Title: Lipid species in human bile duct cancer cell lines

Cholangiocarcinoma cell lines from the Cancer Cell Line Encyclopedia were grown in RPMI 1640 with 10% fetal bovine serum, washed with cold saline and extracted with isopropanol. Lipids were measured with a targeted reversed-phase LC-MS method on a triple quadrupole in positive ion mode, covering phospholipids, sphingomyelins, glycerolipids and cholesteryl esters.

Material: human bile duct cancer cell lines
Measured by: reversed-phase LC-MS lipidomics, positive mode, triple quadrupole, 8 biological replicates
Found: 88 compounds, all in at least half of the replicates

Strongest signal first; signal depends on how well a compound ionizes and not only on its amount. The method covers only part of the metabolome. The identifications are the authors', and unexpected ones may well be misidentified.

1. PC 34:1
2. PC 36:2
3. PC 32:1
4. PC 34:2
5. SM 34:1;O2
6. SM 40:1;O2
7. PC 36:1
8. SM with a 24:1 acyl chain
9. PC 32:0
10. SM 34:2;O2
11. PC 36:3
12. SM with a 22:1 acyl chain
13. PC 36:4
14. TG 52:2
15. PC 38:4
16. PC 38:5
17. PC 38:2; found in 7 of 8
18. TG 54:3
19. PC 32:2
20. TG 50:2
21. LPC 16:0
22. PC 38:6; found in 7 of 8
23. TG 54:2
24. SM with a 14:0 acyl chain
25. CE 18:1
26. TG 52:3
27. TG 50:1
28. TG 52:1
29. LPC 18:0
30. LPC 20:3; found in 7 of 8
31. CE 20:4
32. SM with a 24:0 acyl chain; found in 6 of 8
33. TG 56:3
34. LPC 20:4
35. TG 48:2
36. LPC 18:1
37. CE 18:2
38. TG 48:1
39. DG 34:1
40. CE 22:6; found in 7 of 8
41. TG 54:6
42. TG 54:4
43. TG 50:3
44. TG 56:7; found in 6 of 8
45. DG 36:1
46. PC 34:3
47. SM with a 18:1 acyl chain; found in 7 of 8
48. LPE 18:0; found in 7 of 8
49. TG 56:8; found in 5 of 8
50. TG 56:5; found in 7 of 8
51. CE 16:1
52. DG 34:2
53. TG 54:7; found in 7 of 8
54. TG 56:6; found in 7 of 8
55. TG 54:1; found in 6 of 8
56. TG 58:7
57. TG 56:2; found in 7 of 8
58. CE 16:0
59. TG 52:4; found in 7 of 8
60. PC 34:4; found in 6 of 8
61. TG 46:1
62. CE 20:5
63. DG 36:2
64. TG 48:0
65. TG 56:4; found in 7 of 8
66. TG 54:5; found in 5 of 8
67. TG 46:2; found in 4 of 8
68. TG 58:8; found in 7 of 8
69. LPE 22:6
70. CE 20:3
71. TG 46:0; found in 6 of 8
72. TG 52:5; found in 6 of 8
73. TG 50:0; found in 6 of 8
74. SM with a 18:0 acyl chain; found in 7 of 8
75. TG 58:6
76. LPE 18:1
77. LPC 22:6
78. CE 18:0; found in 7 of 8
79. TG 48:3; found in 7 of 8
80. CE 18:3
81. PC 40:6; found in 4 of 8
82. LPE 16:0
83. SM with a 18:2 acyl chain; found in 5 of 8
84. LPE 20:4; found in 5 of 8
85. LPC 16:1; found in 6 of 8
86. CE 14:0; found in 7 of 8
87. LPC 14:0; found in 6 of 8
88. LPC 18:2; found in 6 of 8

PC 34:1, PC 36:2, PC 32:1 and PC 34:2 head the list, followed by the sphingomyelins SM 34:1 and SM 40:1, reflecting the main membrane lipids of cultured epithelial cells. Lysophosphatidylcholines and cholesteryl esters may partly come from serum lipids taken up from the medium.